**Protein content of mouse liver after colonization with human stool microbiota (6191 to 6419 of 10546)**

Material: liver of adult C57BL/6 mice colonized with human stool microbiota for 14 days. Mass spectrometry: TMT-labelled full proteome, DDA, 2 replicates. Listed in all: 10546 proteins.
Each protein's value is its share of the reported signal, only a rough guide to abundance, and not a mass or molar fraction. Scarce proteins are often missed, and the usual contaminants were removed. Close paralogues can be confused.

| Gene | Accession | Protein | Abundance (ppm) |
| --- | --- | --- | --- |
| Apbb1ip | Q8R5A3 | Amyloid beta A4 precursor protein-binding family B member 1-interacting protein | 7.8 |
| Cntnap5a | Q0V8T9 | Contactin-associated protein like 5-1 | 7.8 |
| Spty2d1 | Q68FG3 | Protein SPT2 homolog | 7.8 |
| Arc | Q9WV31 | Activity-regulated cytoskeleton-associated protein | 7.8 |
| Kptn | Q8VCX6 | KICSTOR complex protein kaptin | 7.8 |
| Mcm6 | P97311 | DNA replication licensing factor MCM6 | 7.8 |
| Vldlr | P98156 | Very low-density lipoprotein receptor | 7.8 |
| Clptm1l | Q8BXA5 | Lipid scramblase CLPTM1L | 7.8 |
| Rasgef1a | A0A0N4SVR5 | RasGEF domain family, member 1A | 7.8 |
| Ikbke | Q9R0T8 | Inhibitor of nuclear factor kappa-B kinase subunit epsilon | 7.8 |
| Casr | Q9QY96 | Extracellular calcium-sensing receptor | 7.8 |
| Gprasp2 | Q8BUY8 | G-protein coupled receptor-associated sorting protein 2 | 7.8 |
| Myorg | Q69ZQ1 | Myogenesis-regulating glycosidase | 7.8 |
| Cbr2 | P08074 | Carbonyl reductase [NADPH] 2 | 7.8 |
| Spred1 | Q924S8 | Sprouty-related, EVH1 domain-containing protein 1 | 7.8 |
| Gabrd | P22933 | Gamma-aminobutyric acid receptor subunit delta | 7.8 |
| Lpl | P11152 | Lipoprotein lipase | 7.8 |
| Pkd2 | O35245 | Polycystin-2 | 7.7 |
| Impdh1 | P50096 | Inosine-5'-monophosphate dehydrogenase 1 | 7.7 |
| Accs | A2AIG8 | 1-aminocyclopropane-1-carboxylate synthase-like protein 1 | 7.7 |
| Plppr3 | Q7TPB0 | Phospholipid phosphatase-related protein type 3 | 7.7 |
| Cops7b | Q8BV13 | COP9 signalosome complex subunit 7b | 7.7 |
| Myh8 | P13542 | Myosin-8 | 7.7 |
| Dctpp1 | Q9QY93 | dCTP pyrophosphatase 1 | 7.7 |
| Gstp3 | F6RWR5 | Glutathione S-transferase | 7.7 |
| Pttg1ip | Q8R143 | Pituitary tumor-transforming gene 1 protein-interacting protein | 7.7 |
| Coq10b | Q3THF9 | Coenzyme Q-binding protein COQ10 homolog B, mitochondrial | 7.7 |
| Trappc2 | Q9CQP2 | Trafficking protein particle complex subunit 2 | 7.7 |
| Grik2 | P39087 | Glutamate receptor ionotropic, kainate 2 | 7.7 |
| Rwdd4 | Q9CPR1 | RWD domain-containing protein 4 | 7.7 |
| Synm | Q70IV5 | Synemin | 7.7 |
| Rc3h1 | Q4VGL6 | Roquin-1 | 7.7 |
| Gabrb3 | P63080 | Gamma-aminobutyric acid receptor subunit beta-3 | 7.7 |
| Tmub2 | Q3V209 | Transmembrane and ubiquitin-like domain-containing protein 2 | 7.7 |
| Jagn1 | Q5XKN4 | Protein jagunal homolog 1 | 7.7 |
| Grik3 | B1AS29 | Glutamate receptor ionotropic, kainate 3 | 7.7 |
| Apol9b | Q8C7I4 | Apolipoprotein L 9b | 7.7 |
| Med22 | Q62276 | Mediator of RNA polymerase II transcription subunit 22 | 7.7 |
| Fam107a | Q78TU8 | Actin-associated protein FAM107A | 7.7 |
| Prkar1b | P12849 | cAMP-dependent protein kinase type I-beta regulatory subunit | 7.7 |
| Clic6 | Q8BHB9 | Chloride intracellular channel protein 6 | 7.7 |
| Tbc1d32 | Q3URV1 | Protein broad-minded | 7.7 |
| Dapk2 | Q8VDF3 | Death-associated protein kinase 2 | 7.7 |
| Sypl1 | O09117 | Synaptophysin-like protein 1 | 7.7 |
| Bicd1 | Q8BR07 | Protein bicaudal D homolog 1 | 7.7 |
| Prmt8 | Q6PAK3 | Protein arginine N-methyltransferase 8 | 7.7 |
| Rpa2 | Q62193 | Replication protein A 32 kDa subunit | 7.6 |
| Atg14 | Q8CDJ3 | Beclin 1-associated autophagy-related key regulator | 7.6 |
| Gmeb2 | P58929 | Glucocorticoid modulatory element-binding protein 2 | 7.6 |
| Tmem260 | Q8BMD6 | Protein O-mannosyl-transferase TMEM260 | 7.6 |
| Vma22 | Q8VE99 | Vacuolar ATPase assembly protein VMA22 | 7.6 |
| Stk32c | Q8QZV4 | Serine/threonine-protein kinase 32C | 7.6 |
| Pank2 | Q7M753 | Pantothenate kinase 2, mitochondrial | 7.6 |
| Cpne2 | P59108 | Copine-2 | 7.6 |
| Dusp22 | Q99N11 | Dual specificity protein phosphatase 22 | 7.6 |
| Itgb8 | Q0VBD0 | Integrin beta-8 | 7.6 |
| Cstf2t | Q8C7E9 | Cleavage stimulation factor subunit 2 tau variant | 7.6 |
| Ino80 | Q6ZPV2 | Chromatin-remodeling ATPase INO80 | 7.6 |
| Cox20 | Q9D7J4 | Cytochrome c oxidase assembly protein COX20, mitochondrial | 7.6 |
| Pcdh17 | E9PXF0 | Protocadherin 17 | 7.6 |
| Mtg1 | Q8R2R6 | Mitochondrial ribosome-associated GTPase 1 | 7.6 |
| Ptgr1 | Q91YR9 | Prostaglandin reductase 1 | 7.6 |
| Tmtc4 | Q8BG19 | Protein O-mannosyl-transferase TMTC4 | 7.6 |
| Spata2 | Q8K004 | Spermatogenesis-associated protein 2 | 7.6 |
| Stk10 | O55098 | Serine/threonine-protein kinase 10 | 7.6 |
| Slc22a13 | Q6A4L0 | Solute carrier family 22 member 13 | 7.6 |
| Stk11ip | Q3TAA7 | Serine/threonine-protein kinase 11-interacting protein | 7.6 |
| Tsr2 | Q8C8T8 | Pre-rRNA-processing protein TSR2 homolog | 7.6 |
| C1galt1c1 | Q9JMG2 | C1GALT1-specific chaperone 1 | 7.5 |
| Sgcd | P82347 | Delta-sarcoglycan | 7.5 |
| Ppic | P30412 | Peptidyl-prolyl cis-trans isomerase C | 7.5 |
| Omp | Q64288 | Olfactory marker protein | 7.5 |
| Rcbtb2 | Q99LJ7 | RCC1 and BTB domain-containing protein 2 | 7.5 |
| Arsa | P50428 | Arylsulfatase A | 7.5 |
| Camk1 | Q91YS8 | Calcium/calmodulin-dependent protein kinase type 1 | 7.5 |
| Spg21 | Q9CQC8 | Maspardin | 7.5 |
| Oxld1 | Q9CR10 | Oxidoreductase-like domain-containing protein 1 | 7.5 |
| Prg4 | Q9JM99 | Proteoglycan 4 | 7.5 |
| Top1mt | Q8R4U6 | DNA topoisomerase I, mitochondrial | 7.5 |
| Ap4b1 | Q9WV76 | AP-4 complex subunit beta-1 | 7.5 |
| Phf1 | Q9Z1B8 | PHD finger protein 1 | 7.5 |
| Dcun1d4 | Q8CCA0 | DCN1-like protein 4 | 7.5 |
| Zc3hc1 | Q80YV2 | Zinc finger C3HC-type protein 1 | 7.5 |
| Elp5 | Q99L85 | Elongator complex protein 5 | 7.5 |
| Ddr1 | Q03146 | Epithelial discoidin domain-containing receptor 1 | 7.5 |
| Necap2 | Q9D1J1 | Adaptin ear-binding coat-associated protein 2 | 7.5 |
| Tecpr2 | Q3UH45 | Tectonin beta-propeller repeat-containing 2 | 7.5 |
| Osgepl1 | Q6PEB4 | tRNA N6-adenosine threonylcarbamoyltransferase, mitochondrial | 7.5 |
| Ralgps2 | Q9ERD6 | Ras-specific guanine nucleotide-releasing factor RalGPS2 | 7.5 |
| Mal2 | Q8BI08 | Protein MAL2 | 7.5 |
| Dmac1 | Q9CQ00 | Distal membrane-arm assembly complex protein 1 | 7.4 |
| Meak7 | Q8K0P3 | MTOR-associated protein MEAK7 | 7.4 |
| Zwint | Q9CQU5 | Outer kinetochore KNL1 complex subunit ZWINT | 7.4 |
| Rmnd5a | Q80YQ8 | E3 ubiquitin-protein ligase RMND5A | 7.4 |
| Cnot11 | Q9CWN7 | CCR4-NOT transcription complex subunit 11 | 7.4 |
| Praf2 | Q9JIG8 | PRA1 family protein 2 | 7.4 |
| Tmem201 | A2A8U2 | Transmembrane protein 201 | 7.4 |
| Trmt44 | Q9D2Q2 | Probable tRNA (uracil-O(2)-)-methyltransferase | 7.4 |
| Itpr3 | P70227 | Inositol 1,4,5-trisphosphate-gated calcium channel ITPR3 | 7.4 |
| Dcaf7 | P61963 | DDB1- and CUL4-associated factor 7 | 7.4 |
| Clec4g | Q8BNX1 | C-type lectin domain family 4 member G | 7.4 |
| Aasdhppt | Q9CQF6 | L-aminoadipate-semialdehyde dehydrogenase-phosphopantetheinyl transferase | 7.4 |
| Ptpre | P49446 | Receptor-type tyrosine-protein phosphatase epsilon | 7.4 |
| Cfap298 | Q8BL95 | Cilia- and flagella-associated protein 298 | 7.4 |
| Tubgcp4 | Q9D4F8 | Gamma-tubulin complex component 4 | 7.4 |
| Nos3 | P70313 | Nitric oxide synthase 3 | 7.4 |
| Bmal1 | Q9WTL8 | Basic helix-loop-helix ARNT-like protein 1 | 7.4 |
| Slc12a9 | Q99MR3 | Solute carrier family 12 member 9 | 7.4 |
| Gpr162 | Q3UN16 | Probable G-protein coupled receptor 162 | 7.4 |
| Dpagt1 | P42867 | UDP-N-acetylglucosamine--dolichyl-phosphate N-acetylglucosaminephosphotransferase | 7.4 |
| Nol7 | Q9D7Z3 | U3 small nucleolar RNA-associated protein NOL7 | 7.4 |
| Rftn1 | Q6A0D4 | Raftlin | 7.3 |
| Chd6 | A3KFM7 | Chromodomain-helicase-DNA-binding protein 6 | 7.3 |
| Gpr108 | Q91WD0 | Protein GPR108 | 7.3 |
| Slc14a1 | Q8VHL0 | Urea transporter 1 | 7.3 |
| Mcm7 | Q61881 | DNA replication licensing factor MCM7 | 7.3 |
| Cd200 | O54901 | OX-2 membrane glycoprotein | 7.3 |
| Misp | Q9D279 | Mitotic interactor and substrate of PLK1 | 7.3 |
| Cdr2l | A2A6T1 | Cerebellar degeneration-related protein 2-like | 7.3 |
| Nabp2 | Q8R2Y9 | SOSS complex subunit B1 | 7.3 |
| Mcm10 | Q0VBD2 | Protein MCM10 homolog | 7.3 |
| Gcsh | Q91WK5 | Glycine cleavage system H protein, mitochondrial | 7.3 |
| Dnase2 | P56542 | Deoxyribonuclease-2-alpha | 7.3 |
| Akap8l | Q9R0L7 | A-kinase anchor protein 8-like | 7.3 |
| Adgrb2 | Q8CGM1 | Adhesion G protein-coupled receptor B2 | 7.3 |
| Itga8 | A2ARA8 | Integrin alpha-8 | 7.3 |
| Smurf2 | A2A5Z6 | E3 ubiquitin-protein ligase SMURF2 | 7.3 |
| Esf1 | Q3V1V3 | ESF1 homolog | 7.3 |
| Gramd4 | Q8CB44 | GRAM domain-containing protein 4 | 7.3 |
| Slc44a4 | Q91VA1 | Choline transporter-like protein 4 | 7.3 |
| Pank3 | Q8R2W9 | Pantothenate kinase 3 | 7.3 |
| Pak5 | Q8C015 | Serine/threonine-protein kinase PAK 5 | 7.3 |
| Atp6v0a2 | P15920 | V-type proton ATPase 116 kDa subunit a 2 | 7.3 |
| Mfsd1 | Q9DC37 | Lysosomal dipeptide transporter MFSD1 | 7.3 |
| Sh2d4a | Q9D7V1 | SH2 domain-containing protein 4A | 7.3 |
| Tmem132b | F7BAB2 | Transmembrane protein 132B | 7.3 |
| C1qc | Q02105 | Complement C1q subcomponent subunit C | 7.2 |
| Crppa | Q5RJG7 | D-ribitol-5-phosphate cytidylyltransferase | 7.2 |
| Mettl17 | Q3U2U7 | Ribosome assembly protein METTL17, mitochondrial | 7.2 |
| Emb | P21995 | Embigin | 7.2 |
| Nhlrc3 | Q8CCH2 | NHL repeat-containing protein 3 | 7.2 |
| Yod1 | Q8CB27 | Ubiquitin thioesterase OTU1 | 7.2 |
| Rsrc2 | A2RTL5 | Arginine/serine-rich coiled-coil protein 2 | 7.2 |
| Abcc10 | Q8R4P9 | ATP-binding cassette sub-family C member 10 | 7.2 |
| Map4k2 | Q61161 | Mitogen-activated protein kinase kinase kinase kinase 2 | 7.2 |
| Tbc1d22a | Q8R5A6 | TBC1 domain family member 22A | 7.2 |
| Slc39a11 | Q8BWY7 | Zinc transporter ZIP11 | 7.2 |
| Snrpe | P62305 | Small nuclear ribonucleoprotein E | 7.2 |
| Bsnd | Q8VIM4 | Barttin | 7.2 |
| F12 | Q80YC5 | Coagulation factor XII | 7.2 |
| Slc30a7 | Q9JKN1 | Zinc transporter 7 | 7.2 |
| Tmem102 | Q3UPR7 | Transmembrane protein 102 | 7.2 |
| Grid1 | Q61627 | Glutamate receptor ionotropic, delta-1 | 7.2 |
| Adck2 | Q6NSR3 | Uncharacterized aarF domain-containing protein kinase 2 | 7.2 |
| Tnrc6b | Q8BKI2 | Trinucleotide repeat-containing gene 6B protein | 7.2 |
| Wdr77 | Q99J09 | Methylosome protein WDR77 | 7.2 |
| Entpd6 | Q3U0P5 | Ectonucleoside triphosphate diphosphohydrolase 6 | 7.2 |
| Scn1b | P97952 | Sodium channel regulatory subunit beta-1 | 7.2 |
| Ppp1r18 | Q8BQ30 | Phostensin | 7.2 |
| Wasf3 | Q8VHI6 | Actin-binding protein WASF3 | 7.2 |
| Ogfrl1 | Q8VE52 | Opioid growth factor receptor-like protein 1 | 7.2 |
| Pstk | Q8BP74 | L-seryl-tRNA(Sec) kinase | 7.2 |
| Klhl11 | Q8CE33 | Kelch-like protein 11 | 7.2 |
| Gpr107 | Q8BUV8 | Protein GPR107 | 7.2 |
| Plek | Q9JHK5 | Pleckstrin | 7.2 |
| Saysd1 | Q8K190 | SAYSvFN domain-containing protein 1 | 7.2 |
| Cmip | Q9D486 | C-Maf-inducing protein | 7.2 |
| Fkbp7 | O54998 | Peptidyl-prolyl cis-trans isomerase FKBP7 | 7.2 |
| Knop1 | Q9Z2Q2 | Lysine-rich nucleolar protein 1 | 7.1 |
| Pofut2 | Q8VHI3 | GDP-fucose protein O-fucosyltransferase 2 | 7.1 |
| Phkg1 | P07934 | Phosphorylase b kinase gamma catalytic chain, skeletal muscle/heart isoform | 7.1 |
| Ap5z1 | Q3U829 | AP-5 complex subunit zeta-1 | 7.1 |
| Cbln1 | Q9R171 | Cerebellin-1 | 7.1 |
| Mrpl52 | Q9D0Y8 | Large ribosomal subunit protein mL52 | 7.1 |
| Hdac3 | O88895 | Histone deacetylase 3 | 7.1 |
| Zfyve19 | Q9DAZ9 | Abscission/NoCut checkpoint regulator | 7.1 |
| Ephb2 | P54763 | Ephrin type-B receptor 2 | 7.1 |
| Agmo | Q8BS35 | Alkylglycerol monooxygenase | 7.1 |
| Dph1 | Q5NCQ5 | 2-(3-amino-3-carboxypropyl)histidine synthase subunit 1 | 7.1 |
| Iws1 | Q8C1D8 | Protein IWS1 homolog | 7.1 |
| Bach1 | P97302 | Transcription regulator protein BACH1 | 7.1 |
| Xpc | P51612 | DNA repair protein complementing XP-C cells homolog | 7.1 |
| Col2a1 | P28481 | Collagen alpha-1(II) chain | 7.1 |
| Cwc25 | Q9DBF7 | Pre-mRNA-splicing factor CWC25 homolog | 7.1 |
| Adcy3 | Q8VHH7 | Adenylate cyclase type 3 | 7.1 |
| Shroom3 | Q9QXN0 | Protein Shroom3 | 7.1 |
| Enpp4 | Q8BTJ4 | Bis(5'-adenosyl)-triphosphatase enpp4 | 7.1 |
| Col4a3 | Q9QZS0 | Collagen alpha-3(IV) chain | 7.1 |
| Cacfd1 | Q8BG21 | Calcium channel flower homolog | 7.1 |
| Fbxo9 | Q8BK06 | F-box only protein 9 | 7.1 |
| Ccdc137 | Q8R0K4 | Coiled-coil domain-containing protein 137 | 7.1 |
| Slc35e1 | Q8CD26 | Solute carrier family 35 member E1 | 7.1 |
| Rab33a | P97950 | Ras-related protein Rab-33A | 7.1 |
| Srp19 | Q9D7A6 | Signal recognition particle 19 kDa protein | 7.1 |
| Nhsl1 | Q8CAF4 | NHS-like protein 1 | 7 |
| Ccnl1 | Q52KE7 | Cyclin-L1 | 7 |
| Ankrd29 | D3YVV3 | Ankyrin repeat domain 29 | 7 |
| Sin3b | Q62141 | Paired amphipathic helix protein Sin3b | 7 |
| Mctp1 | E9PV86 | Multiple C2 and transmembrane domain-containing protein 1 | 7 |
| Kcnd2 | Q9Z0V2 | A-type voltage-gated potassium channel KCND2 | 7 |
| Ip6k1 | Q6PD10 | Inositol hexakisphosphate kinase 1 | 7 |
| Fam171b | Q14CH0 | Protein FAM171B | 7 |
| Dmbt1 | Q60997 | Scavenger receptor cysteine-rich domain-containing protein DMBT1 | 7 |
| Arhgef9 | Q3UTH8 | Rho guanine nucleotide exchange factor 9 | 7 |
| Zscan26 | Q5RJ54 | Zinc finger and SCAN domain-containing protein 26 | 7 |
| Ppp1cc | P63087 | Serine/threonine-protein phosphatase PP1-gamma catalytic subunit | 7 |
| Q9CWU4 | Q9CWU4 | UPF0690 protein C1orf52 homolog | 7 |
| F7 | P70375 | Coagulation factor VII | 7 |
| Dhps | Q3TXU5 | Deoxyhypusine synthase | 7 |
| Ubp1 | Q811S7 | Upstream-binding protein 1 | 7 |
| Apaf1 | O88879 | Apoptotic protease-activating factor 1 | 7 |
| Bloc1s6 | Q9R0C0 | Biogenesis of lysosome-related organelles complex 1 subunit 6 | 7 |
| Rnf149 | Q3U2C5 | E3 ubiquitin-protein ligase RNF149 | 7 |
| Nsmf | Q99NF2 | NMDA receptor synaptonuclear signaling and neuronal migration factor | 7 |
| Jph1 | Q9ET80 | Junctophilin-1 | 7 |
| Dennd4b | Q3U1Y4 | DENN domain-containing protein 4B | 7 |
| Mndal | D0QMC3 | Myeloid cell nuclear differentiation antigen-like protein | 7 |
| Tarbp2 | P97473 | RISC-loading complex subunit TARBP2 | 7 |
| Sgsh | Q9EQ08 | Heparan N-sulfatase | 7 |
| Ankrd13c | Q3UX43 | Ankyrin repeat domain-containing protein 13C | 7 |
| Sel1l3 | Q80TS8 | Protein sel-1 homolog 3 | 7 |
| Amn | Q99JB7 | Protein amnionless | 7 |
| Pros1 | Q08761 | Vitamin K-dependent protein S | 7 |
| Cnot4 | Q8BT14 | CCR4-NOT transcription complex subunit 4 | 7 |
| Pusl1 | A2ADA5 | tRNA pseudouridine synthase-like 1 | 7 |
| Zfand6 | Q9DCH6 | AN1-type zinc finger protein 6 | 7 |
| Trpm7 | Q923J1 | Transient receptor potential cation channel subfamily M member 7 | 7 |
| Micall2 | Q3TN34 | MICAL-like protein 2 | 7 |
| Cd44 | P15379 | CD44 antigen | 7 |